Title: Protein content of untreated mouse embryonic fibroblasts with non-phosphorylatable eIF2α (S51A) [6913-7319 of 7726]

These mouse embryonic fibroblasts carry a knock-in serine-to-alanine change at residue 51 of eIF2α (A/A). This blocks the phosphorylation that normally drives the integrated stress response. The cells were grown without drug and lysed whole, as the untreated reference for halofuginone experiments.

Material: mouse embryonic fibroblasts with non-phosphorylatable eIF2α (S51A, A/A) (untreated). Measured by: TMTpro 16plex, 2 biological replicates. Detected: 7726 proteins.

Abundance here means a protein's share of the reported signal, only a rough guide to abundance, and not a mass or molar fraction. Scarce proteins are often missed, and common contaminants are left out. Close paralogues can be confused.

Rank	Gene	Protein name	Share (ppm)
6913	Elovl5	Very long chain fatty acid elongase 5	5.5
6914	Cmtm4	CKLF-like MARVEL transmembrane domain-containing protein 4	5.5
6915	Rnf146	E3 ubiquitin-protein ligase RNF146	5.4
6916	Kctd6	BTB/POZ domain-containing protein KCTD6	5.4
6917	Slc23a2	Solute carrier family 23 member 2	5.4
6918	Mdfic	MyoD family inhibitor domain-containing protein	5.4
6919	Repin1	DNA-binding protein REPIN1	5.4
6920	Fsd1l	FSD1-like protein	5.4
6921	Pcnx3	Pecanex-like protein 3	5.4
6922	Tmem9	Proton-transporting V-type ATPase complex assembly regulator TMEM9	5.4
6923	Zbtb1	Zinc finger and BTB domain-containing protein 1	5.4
6924	Topors	E3 ubiquitin-protein ligase Topors	5.4
6925	D2hgdh	D-2-hydroxyglutarate dehydrogenase, mitochondrial	5.4
6926	Tada2a	Transcriptional adapter 2-alpha	5.4
6927	Smad2	Mothers against decapentaplegic homolog 2	5.4
6928	MNCb-2990	Uncharacterized protein C14orf119 homolog	5.4
6929	Bmpr2	Bone morphogenetic protein receptor type-2	5.4
6930	Magee1	Melanoma-associated antigen E1	5.4
6931	Cd200	OX-2 membrane glycoprotein	5.4
6932	Fgfr2	Fibroblast growth factor receptor	5.3
6933	Traip	E3 ubiquitin-protein ligase TRAIP	5.3
6934	Pip4k2a	Phosphatidylinositol 5-phosphate 4-kinase type-2 alpha	5.3
6935	Suco	SUN domain-containing ossification factor	5.3
6936	Vps13d	Vacuolar protein sorting 13D	5.3
6937	Robo1	Roundabout homolog 1	5.3
6938	Msl1	Male-specific lethal 1 homolog	5.3
6939	Ptk2b	Protein-tyrosine kinase 2-beta	5.3
6940	Plch1	1-phosphatidylinositol 4,5-bisphosphate phosphodiesterase eta-1	5.3
6941	Mapda	N6-Methyl-AMP deaminase	5.3
6942	Zcchc7	Zinc finger CCHC domain-containing protein 7	5.3
6943	Fam171a2	Protein FAM171A2	5.3
6944	Nxt2	NTF2-related export protein 2	5.3
6945	Zdhhc16	Palmitoyltransferase ZDHHC16	5.3
6946	Ccdc141	Coiled-coil domain-containing protein 141	5.3
6947	Borcs7	BLOC-1-related complex subunit 7	5.3
6948	Bbs7	BBSome complex member BBS7	5.3
6949	Thnsl1	Threonine synthase-like 1	5.3
6950	Gfra1	GDNF family receptor alpha-1	5.3
6951	Ankrd49	Ankyrin repeat domain-containing protein 49	5.3
6952	Nudt8	Mitochondrial coenzyme A diphosphatase NUDT8	5.2
6953	B4gat1	Beta-1,4-glucuronyltransferase 1	5.2
6954	Znf185	Zinc finger protein 185	5.2
6955	Kctd15	BTB/POZ domain-containing protein KCTD15	5.2
6956	Alg6	Dolichyl pyrophosphate Man9GlcNAc2 alpha-1,3-glucosyltransferase	5.2
6957	Upp1	Uridine phosphorylase 1	5.2
6958	Mterf3	Transcription termination factor 3, mitochondrial	5.2
6959	Pex12	Peroxisome assembly protein 12	5.2
6960	Znf462	Zinc finger protein 462	5.2
6961	Naaa	N-acylethanolamine-hydrolyzing acid amidase	5.2
6962	Cebpd	CCAAT/enhancer-binding protein delta	5.2
6963	Iffo2	Intermediate filament family orphan 2	5.2
6964	Sema4c	Semaphorin-4C	5.2
6965	Hdac8	Histone deacetylase 8	5.2
6966	Engase	Cytosolic endo-beta-N-acetylglucosaminidase	5.2
6967	Borcs6	BLOC-1-related complex subunit 6	5.2
6968	Nphp3	Nephrocystin-3	5.2
6969	Tob1	Protein Tob1	5.1
6970	Znf496	Zinc finger protein 496	5.1
6971	Mcts2	Malignant T-cell-amplified sequence 2	5.1
6972	Metap1d	Methionine aminopeptidase 1D, mitochondrial	5.1
6973	Asxl1	Polycomb group protein ASXL1	5.1
6974	Plce1	1-phosphatidylinositol 4,5-bisphosphate phosphodiesterase epsilon-1	5.1
6975	Ift46	Intraflagellar transport protein 46 homolog	5.1
6976	Fmc1	Protein FMC1 homolog	5.1
6977	Leprot	Leptin receptor gene-related protein	5.1
6978	Trak2	Trafficking kinesin-binding protein 2	5.1
6979	Ppm1l	Protein phosphatase 1L	5.1
6980	Bad	Bcl2-associated agonist of cell death	5.1
6981	Cept1	Choline/ethanolaminephosphotransferase 1	5.1
6982	Phaf1	Phagosome assembly factor 1	5.1
6983	Cdc7	Cell division cycle 7-related protein kinase	5.1
6984	Tmem104	Transmembrane protein 104	5.1
6985	Ifit2	Interferon-induced protein with tetratricopeptide repeats 2	5
6986	Fgf2	Fibroblast growth factor 2	5
6987	Six4	Homeobox protein SIX4	5
6988	Galm	Galactose mutarotase	5
6989	Stard5	StAR-related lipid transfer protein 5	5
6990	Mid1	E3 ubiquitin-protein ligase Midline-1	5
6991	Selenom	Selenoprotein M	5
6992	Ptdss1	Phosphatidylserine synthase 1	5
6993	Mettl15	12S rRNA N(4)-cytidine methyltransferase METTL15	5
6994	Pde4b	Phosphodiesterase	5
6995	Snrnp25	U11/U12 small nuclear ribonucleoprotein 25 kDa protein	5
6996	Zhx1	Zinc fingers and homeoboxes protein 1	5
6997	Cdk10	Cyclin-dependent kinase 10	5
6998	Tef	Thyrotroph embryonic factor	5
6999	Ankrd16	Ankyrin repeat domain-containing protein 16	4.9
7000	Q8VE95	UPF0598 protein C8orf82 homolog	4.9
7001	F630007L15Rik	Envelope protein	4.9
7002	Cby1	Protein chibby homolog 1	4.9
7003	Mcph1	Microcephalin	4.9
7004	Edem1	ER degradation-enhancing alpha-mannosidase-like protein 1	4.9
7005	Agap1	Arf-GAP with GTPase, ANK repeat and PH domain-containing protein 1	4.9
7006	Nbdy	Negative regulator of P-body association	4.9
7007	Calhm2	Calcium homeostasis modulator protein 2	4.9
7008	Kctd18	Kctd18 protein	4.9
7009	Mrpl48	Large ribosomal subunit protein mL48	4.9
7010	Rmdn2	Regulator of microtubule dynamics protein 2	4.9
7011	Prkab2	5'-AMP-activated protein kinase subunit beta-2	4.9
7012	Tet3	Methylcytosine dioxygenase TET3	4.9
7013	Polr2f	DNA-directed RNA polymerases I, II, and III subunit RPABC2	4.9
7014	Tspan14	Tetraspanin-14	4.9
7015	Slc35f6	Solute carrier family 35 member F6	4.9
7016	Bmp2k	BMP-2-inducible protein kinase	4.9
7017	Lrp10	Low-density lipoprotein receptor-related protein 10	4.9
7018	Eurl	Protein EURL homolog	4.9
7019	Ikzf5	Zinc finger protein Pegasus	4.8
7020	Lancl3	LanC-like protein 3	4.8
7021	Tbc1d22b	TBC1 domain family, member 22B	4.8
7022	Trdmt1	tRNA (cytosine(38)-C(5))-methyltransferase	4.8
7023	Zkscan3	Zinc finger protein with KRAB and SCAN domains 3	4.8
7024	Lcor	Ligand dependent nuclear receptor corepressor	4.8
7025	Fam219a	Protein FAM219A	4.8
7026	Fbxo5	F-box only protein 5	4.8
7027	Wwtr1	WW domain-containing transcription regulator protein 1	4.8
7028	Usp6nl	USP6 N-terminal-like protein	4.8
7029	Plxnb1	Plexin-B1	4.8
7030	Neil1	Endonuclease 8-like 1	4.8
7031	Actr6	Actin-related protein 6	4.8
7032	Ccdc9b	Coiled-coil domain-containing protein 9B	4.8
7033	Nat9	Alpha/beta-tubulin-N-acetyltransferase 9	4.8
7034	Thumpd2	U6 snRNA (guanine-N(2))-methyltransferase THUMPD2	4.8
7035	Pdcd4	Programmed cell death protein 4	4.8
7036	Cpap	Centrosomal P4.1-associated protein	4.7
7037	Amz2	Archaemetzincin-2	4.7
7038	Fam110c	Protein FAM110C	4.7
7039	Ap4s1	AP-4 complex subunit sigma-1	4.7
7040	Smim7	Small integral membrane protein 7	4.7
7041	Cep350	Centrosome-associated protein 350	4.7
7042	Atg12	Ubiquitin-like protein ATG12	4.7
7043	Foxf1	Forkhead box protein F1	4.7
7044	Plekhm2	Pleckstrin homology domain-containing family M member 2	4.7
7045	Ubxn2b	UBX domain-containing protein 2B	4.7
7046	Polr3k	DNA-directed RNA polymerase III subunit RPC10	4.7
7047	Ireb2	Iron-responsive element-binding protein 2	4.6
7048	Megf6	Multiple epidermal growth factor-like domains protein 6	4.6
7049	Rhbdf1	Inactive rhomboid protein 1	4.6
7050	Gas2	Growth arrest-specific protein 2	4.6
7051	Klf6	Krueppel-like factor 6	4.6
7052	Donson	Protein downstream neighbor of Son	4.6
7053	Ccnc	Cyclin-C	4.6
7054	Renbp	N-acylglucosamine 2-epimerase	4.6
7055	Tmem39b	Transmembrane protein 39B	4.6
7056	Tom1l1	TOM1-like protein 1	4.6
7057	Nfatc2	Nuclear factor of activated T-cells, cytoplasmic 2	4.6
7058	Evi5l	Ecotropic viral integration site 5 like	4.6
7059	Cox11	Cytochrome c oxidase assembly protein COX11, mitochondrial	4.6
7060	Bbs2	BBSome complex member BBS2	4.6
7061	Kptn	KICSTOR complex protein kaptin	4.6
7062	Msi1	RNA-binding protein Musashi homolog 1	4.5
7063	Pcdh1	Protocadherin 1	4.5
7064	Ppm1d	Protein phosphatase 1D	4.5
7065	Eepd1	Endonuclease/exonuclease/phosphatase family domain-containing protein 1	4.5
7066	Hacl1	2-hydroxyacyl-CoA lyase 1	4.5
7067	Wdcp	WD repeat and coiled-coil-containing protein	4.5
7068	Lacc1	Purine nucleoside phosphorylase LACC1	4.5
7069	Limk2	LIM domain kinase 2	4.5
7070	Lrfn4	Leucine-rich repeat and fibronectin type-III domain-containing protein 4	4.5
7071	Pigq	Phosphatidylinositol N-acetylglucosaminyltransferase subunit Q	4.5
7072	Apbb1	Amyloid beta precursor protein binding family B member 1	4.4
7073	Rnf7	RING-box protein 2	4.4
7074	Serinc1	Serine incorporator 1	4.4
7075	Ubtd2	Ubiquitin domain-containing protein 2	4.4
7076	Pja1	E3 ubiquitin-protein ligase Praja-1	4.4
7077	Nme4	Nucleoside diphosphate kinase, mitochondrial	4.4
7078	Zdhhc21	Palmitoyltransferase ZDHHC21	4.4
7079	Homer1	Homer protein homolog 1	4.4
7080	Cenpa	Histone H3-like centromeric protein A	4.4
7081	Pabir1	P2R1A-PPP2R2A-interacting phosphatase regulator 1	4.4
7082	Sec14l2	SEC14-like protein 2	4.4
7083	Cc2d2a	Coiled-coil and C2 domain-containing protein 2A	4.4
7084	Nphp4	Nephrocystin-4	4.4
7085	Zfyve26	Zinc finger FYVE domain-containing protein 26	4.3
7086	Pwwp3b	PWWP domain-containing DNA repair factor 3B	4.3
7087	Peli1	E3 ubiquitin-protein ligase pellino homolog 1	4.3
7088	Prr14l	Proline rich 14-like	4.3
7089	Tspo	Translocator protein	4.3
7090	Ccny	Cyclin-Y	4.3
7091	Nt5e	5'-nucleotidase	4.3
7092	Asxl2	Putative Polycomb group protein ASXL2	4.3
7093	Nrbp2	Nuclear receptor-binding protein 2	4.3
7094	Trappc6a	Trafficking protein particle complex subunit 6A	4.3
7095	Jdp2	Jun dimerization protein 2	4.3
7096	Fancb	Fanconi anemia group B protein homolog	4.3
7097	Shtn1	Shootin-1	4.3
7098	Mettl4	N(6)-adenine-specific methyltransferase METTL4	4.3
7099	Rassf8	Ras association domain-containing protein 8	4.2
7100	Xdh	Xanthine dehydrogenase/oxidase	4.2
7101	Trim65	E3 ubiquitin-protein ligase TRIM65	4.2
7102	Pigo	GPI ethanolamine phosphate transferase 3, catalytic subunit	4.2
7103	Fst	Follistatin	4.2
7104	Fam3a	Protein FAM3A	4.2
7105	Stk17b	Serine/threonine-protein kinase 17B	4.2
7106	Tmem41b	Transmembrane protein 41B	4.2
7107	Prrx1	Paired mesoderm homeobox protein 1	4.2
7108	Zfyve21	Zinc finger FYVE domain-containing protein 21	4.2
7109	Inhba	Inhibin beta A chain	4.2
7110	Sgo1	Shugoshin 1	4.2
7111	Gtpbp2	GTP-binding protein 2	4.2
7112	Rere	Arginine-glutamic acid dipeptide repeats protein	4.2
7113	C9orf72	Guanine nucleotide exchange factor C9orf72 homolog	4.2
7114	Tmem161b	Transmembrane protein 161B	4.1
7115	Pde8a	High affinity cAMP-specific and IBMX-insensitive 3',5'-cyclic phosphodiesterase 8A	4.1
7116	Ctdspl	CTD small phosphatase-like protein	4.1
7117	Cramp1	Protein cramped-like	4.1
7118	Usp11	Ubiquitin carboxyl-terminal hydrolase 11	4.1
7119	Rgp1	RAB6A-GEF complex partner protein 2	4.1
7120	Mmadhc	Cobalamin trafficking protein CblD	4.1
7121	Cdkn2a	Tumor suppressor ARF	4.1
7122	Pik3cd	Phosphatidylinositol 4,5-bisphosphate 3-kinase catalytic subunit delta isoform	4.1
7123	Reep3	Receptor expression-enhancing protein 3	4.1
7124	Trim41	E3 ubiquitin-protein ligase TRIM41	4.1
7125	Map2k5	Dual specificity mitogen-activated protein kinase kinase 5	4.1
7126	Rhob	Rho-related GTP-binding protein RhoB	4.1
7127	Nfkbia	NF-kappa-B inhibitor alpha	4.1
7128	Tmem164	Transmembrane protein 164	4.1
7129	Clcn4	H(+)/Cl(-) exchange transporter 4	4.1
7130	B3galnt2	UDP-GalNAc:beta-1,3-N-acetylgalactosaminyltransferase 2	4.1
7131	Pcbp3	Poly(rC)-binding protein 3	4.1
7132	Lrrcc1	Leucine-rich repeat and coiled-coil domain-containing protein 1	4.1
7133	Zfp64	Zinc finger protein 64	4.1
7134	Hscb	Iron-sulfur cluster co-chaperone protein HscB	4
7135	Rab6b	Ras-related protein Rab-6B	4
7136	Banp	Protein BANP	4
7137	Mrpl27	Large ribosomal subunit protein bL27m	4
7138	Bahd1	Bromo adjacent homology domain-containing 1 protein	4
7139	Fbxl19	F-box/LRR-repeat protein 19	4
7140	Togaram1	TOG array regulator of axonemal microtubules protein 1	4
7141	Ank1	Ankyrin-1	4
7142	Xylt2	Xylosyltransferase 2	4
7143	Zgrf1	5'-3' DNA helicase ZGRF1	4
7144	Acvr1	Activin receptor type-1	4
7145	Gstt1	Glutathione S-transferase theta-1	4
7146	Spp1	Osteopontin	4
7147	Zfp36	mRNA decay activator protein ZFP36	4
7148	Arhgap22	Rho GTPase-activating protein 22	4
7149	Zfp217	Zinc finger protein 217	4
7150	Ccdc77	Coiled-coil domain-containing protein 77	4
7151	Mtmr14	Phosphatidylinositol-3,5-bisphosphate 3-phosphatase MTMR14	4
7152	Runx1t1	Protein CBFA2T1	4
7153	Sft2d3	Vesicle transport protein SFT2C	4
7154	Nfkbie	NF-kappa-B inhibitor epsilon	3.9
7155	Tysnd1	Peroxisomal leader peptide-processing protease	3.9
7156	Tfpt	TCF3 fusion partner homolog	3.9
7157	Ophn1	Oligophrenin-1	3.9
7158	Dazap2	DAZ-associated protein 2	3.9
7159	Wfs1	Wolframin	3.9
7160	Rtl3	Retrotransposon Gag-like protein 3	3.9
7161	Tgfbi	Transforming growth factor-beta-induced protein ig-h3	3.9
7162	Trmt2b	tRNA (uracil-5-)-methyltransferase homolog B	3.9
7163	Deptor	DEP domain-containing mTOR-interacting protein	3.8
7164	Fam234a	Protein FAM234A	3.8
7165	gag-pol	Putative gag-pol protein	3.8
7166	Clock	Circadian locomoter output cycles protein kaput	3.8
7167	Itga2	Integrin alpha-2	3.8
7168	Zbtb20	Zinc finger and BTB domain-containing protein 20	3.8
7169	Lpar1	Lysophosphatidic acid receptor 1	3.8
7170	Card19	Caspase recruitment domain-containing protein 19	3.8
7171	Ap5b1	AP-5 complex subunit beta-1	3.8
7172	Rab3il1	Guanine nucleotide exchange factor for Rab-3A	3.8
7173	C2cd2	C2 domain-containing protein 2	3.8
7174	Fbrs	Probable fibrosin-1	3.8
7175	Sgtb	Small glutamine-rich tetratricopeptide repeat-containing protein beta	3.8
7176	Tusc2	Tumor suppressor candidate 2	3.8
7177	Tada2b	Transcriptional adapter	3.8
7178	Cfap97	Cilia- and flagella-associated protein 97	3.8
7179	Snx19	Sorting nexin-19	3.8
7180	Tapbpl	Tapasin-related protein	3.8
7181	Pcgf1	Polycomb group RING finger protein 1	3.8
7182	Fgd1	FYVE, RhoGEF and PH domain-containing protein 1	3.7
7183	Dhx58	ATP-dependent RNA helicase DHX58	3.7
7184	Zcchc4	rRNA N(6)-adenosine-methyltransferase ZCCHC4	3.7
7185	Dip2c	Dip2c protein	3.7
7186	Rnf34	E3 ubiquitin-protein ligase RNF34	3.7
7187	Zdhhc8	Palmitoyltransferase ZDHHC8	3.7
7188	Rin3	Ras and Rab interactor 3	3.7
7189	Kdm2b	Lysine-specific demethylase 2B	3.7
7190	Agtpbp1	Cytosolic carboxypeptidase 1	3.7
7191	Maml1	Mastermind-like protein 1	3.7
7192	Pacs2	Phosphofurin acidic cluster sorting protein 2	3.7
7193	Rundc1	RUN domain-containing protein 1	3.7
7194	Sspn	Sarcospan	3.7
7195	Mettl25b	Methyltransferase-like protein 25B	3.7
7196	Tcf7l2	Transcription factor 7-like 2	3.7
7197	Slx4	Structure-specific endonuclease subunit SLX4	3.7
7198	Plxna4	Plexin-A4	3.7
7199	Znrf2	E3 ubiquitin-protein ligase ZNRF2	3.7
7200	Lipe	Hormone-sensitive lipase	3.6
7201	Acan	Aggrecan core protein	3.6
7202	Atxn7l3	Ataxin-7-like protein 3	3.6
7203	Ccdc85b	Coiled-coil domain-containing protein 85B	3.6
7204	Ccdc57	Coiled-coil domain-containing protein 57	3.6
7205	Hps1	BLOC-3 complex member HPS1	3.6
7206	Mkrn3	E3 ubiquitin-protein ligase makorin-3	3.6
7207	Tfb1m	Dimethyladenosine transferase 1, mitochondrial	3.6
7208	Dcun1d4	DCN1-like protein 4	3.6
7209	Slc38a7	Sodium-coupled neutral amino acid transporter 7	3.6
7210	Dnajb14	DnaJ homolog subfamily B member 14	3.6
7211	Phlda3	Pleckstrin homology-like domain family A member 3	3.6
7212	Gmcl1	Germ cell-less protein-like 1	3.5
7213	Zfp169	Zinc finger protein 169	3.5
7214	A630089N07Rik	RIKEN cDNA A630089N07 gene	3.5
7215	Get1	Guided entry of tail-anchored proteins factor 1	3.5
7216	Galnt11	Polypeptide N-acetylgalactosaminyltransferase 11	3.5
7217	St3gal5	Lactosylceramide alpha-2,3-sialyltransferase	3.5
7218	Dcxr	L-xylulose reductase	3.5
7219	Rmdn1	Regulator of microtubule dynamics protein 1	3.5
7220	Npr2	Atrial natriuretic peptide receptor 2	3.5
7221	Lpar4	Lysophosphatidic acid receptor 4	3.5
7222	Zmym6	Zinc finger, MYM-type 6	3.5
7223	Dnlz	DNL-type zinc finger protein	3.5
7224	Tmem41a	Transmembrane protein 41A	3.5
7225	Prkar1b	cAMP-dependent protein kinase type I-beta regulatory subunit	3.5
7226	Tgfbrap1	Transforming growth factor-beta receptor-associated protein 1	3.5
7227	Dclre1b	5' exonuclease Apollo	3.4
7228	Nipa1	Magnesium transporter NIPA1	3.4
7229	Cuedc1	CUE domain-containing protein 1	3.4
7230	Tvp23b	Golgi apparatus membrane protein TVP23 homolog B	3.4
7231	Arhgap32	Rho GTPase-activating protein 32	3.4
7232	Lysmd3	LysM and putative peptidoglycan-binding domain-containing protein 3	3.4
7233	Flcn	Folliculin	3.4
7234	Galc	Galactocerebrosidase	3.4
7235	Mysm1	Deubiquitinase MYSM1	3.4
7236	Cnot8	CCR4-NOT transcription complex subunit 8	3.4
7237	Rps6kc1	Ribosomal protein S6 kinase delta-1	3.4
7238	Asnsd1	Asparagine synthetase domain-containing protein 1	3.4
7239	Gng2	Guanine nucleotide-binding protein G(I)/G(S)/G(O) subunit gamma-2	3.4
7240	Q3UYR2	Uncharacterized protein	3.4
7241	Tomm40l	Mitochondrial import receptor subunit TOM40B	3.4
7242	Tpk1	Thiamine pyrophosphokinase 1	3.4
7243	Aldh3a1	Aldehyde dehydrogenase, dimeric NADP-preferring	3.4
7244	Top3a	DNA topoisomerase 3-alpha	3.3
7245	Cachd1	VWFA and cache domain-containing protein 1	3.3
7246	Tmem160	Transmembrane protein 160	3.3
7247	Cln5	Bis(monoacylglycero)phosphate synthase CLN5	3.3
7248	Fundc1	FUN14 domain-containing protein 1	3.3
7249	Cmip	C-Maf-inducing protein	3.3
7250	Zfand5	AN1-type zinc finger protein 5	3.3
7251	Zfp930	Zinc finger protein 930	3.3
7252	S1pr2	Sphingosine 1-phosphate receptor 2	3.3
7253	Rnf170	E3 ubiquitin-protein ligase RNF170	3.3
7254	Msl2	E3 ubiquitin-protein ligase MSL2	3.3
7255	Tmem68	DGAT1/2-independent enzyme synthesizing storage lipids	3.3
7256	Piga	Phosphatidylinositol N-acetylglucosaminyltransferase subunit A	3.3
7257	Bod1	Biorientation of chromosomes in cell division protein 1	3.3
7258	Zrsr2-ps1	U2 small nuclear ribonucleoprotein auxiliary factor 35 kDa subunit-related protein 2-like	3.3
7259	Trim2	Tripartite motif-containing protein 2	3.3
7260	Eif2ak3	Eukaryotic translation initiation factor 2-alpha kinase 3	3.2
7261	Btg3	Protein BTG3	3.2
7262	Neil3	Endonuclease 8-like 3	3.2
7263	Fam234b	Protein FAM234B	3.2
7264	Nphp1	Nephrocystin-1	3.2
7265	Cdc25b	M-phase inducer phosphatase 2	3.2
7266	Jade2	E3 ubiquitin-protein ligase Jade-2	3.2
7267	1700030K09Rik	Uncharacterized protein C19orf44 homolog	3.2
7268	Zmat3	Zinc finger matrin-type protein 3	3.2
7269	Foxo3	Forkhead box protein O3	3.2
7270	Senp5	Sentrin-specific protease 5	3.2
7271	Yipf1	Protein YIPF1	3.2
7272	Endog	Endonuclease G, mitochondrial	3.2
7273	Pld1	Phospholipase D1	3.2
7274	Ccne1	G1/S-specific cyclin-E1	3.2
7275	Notch1	Neurogenic locus notch homolog protein 1	3.2
7276	Tmem186	Transmembrane protein 186	3.2
7277	B4galt3	Beta-1,4-galactosyltransferase 3	3.1
7278	Slf1	SMC5-SMC6 complex localization factor protein 1	3.1
7279	Pusl1	tRNA pseudouridine synthase-like 1	3.1
7280	Tpgs2	Tubulin polyglutamylase complex subunit 2	3.1
7281	Dgka	Diacylglycerol kinase alpha	3.1
7282	Znf536	Zinc finger protein 536	3.1
7283	Dock8	Dedicator of cytokinesis protein 8	3.1
7284	Mbtd1	MBT domain-containing protein 1	3.1
7285	Dmd	Dystrophin	3.1
7286	Tmem205	Transmembrane protein 205	3.1
7287	Rxylt1	Ribitol-5-phosphate xylosyltransferase 1	3.1
7288	Cgrrf1	Cell growth regulator with RING finger domain protein 1	3.1
7289	Pex13	Peroxisomal membrane protein PEX13	3.1
7290	Ppp1r3f	Protein phosphatase 1 regulatory subunit 3F	3.1
7291	Ift43	Intraflagellar transport protein 43 homolog	3.1
7292	Syde1	Rho GTPase-activating protein SYDE1	3.1
7293	Snx14	Sorting nexin-14	3.1
7294	Tle4/Tle2	Transducin-like enhancer protein 4	3.1
7295	Fam171a1	Family with sequence similarity 171, member A1	3.1
7296	Bicd1	Protein bicaudal D homolog 1	3
7297	Alkbh4	Alpha-ketoglutarate-dependent dioxygenase alkB homolog 4	3
7298	Sdhaf3	Succinate dehydrogenase assembly factor 3, mitochondrial	3
7299	Niban1	Protein Niban 1	3
7300	Vrk3	Serine/threonine-protein kinase VRK3	3
7301	Fam222b	Protein FAM222B	3
7302	Cox20	Cytochrome c oxidase assembly protein COX20, mitochondrial	3
7303	Helq	Helicase POLQ-like	3
7304	Plk4	Serine/threonine-protein kinase PLK4	3
7305	Mcm9	DNA helicase MCM9	3
7306	Nin	Ninein	3
7307	Sox4	Transcription factor SOX-4	3
7308	Gm28043	E3 ubiquitin-protein ligase RNF8	3
7309	Ccp110	Centriolar coiled-coil protein of 110 kDa	3
7310	Recql5	ATP-dependent DNA helicase Q5	3
7311	Ptov1	Prostate tumor-overexpressed gene 1 protein homolog	2.9
7312	Gypc	Glycophorin-C	2.9
7313	Col11a1	Collagen alpha-1(XI) chain	2.9
7314	Tab3	TGF-beta-activated kinase 1 and MAP3K7-binding protein 3	2.9
7315	Dolk	Dolichol kinase	2.9
7316	Clcf1	Cardiotrophin-like cytokine factor 1	2.9
7317	Chchd5	Coiled-coil-helix-coiled-coil-helix domain-containing protein 5	2.9
7318	Kctd1	Potassium channel tetramerisation domain containing 1	2.9
7319	Cdc42ep3	Cdc42 effector protein 3	2.9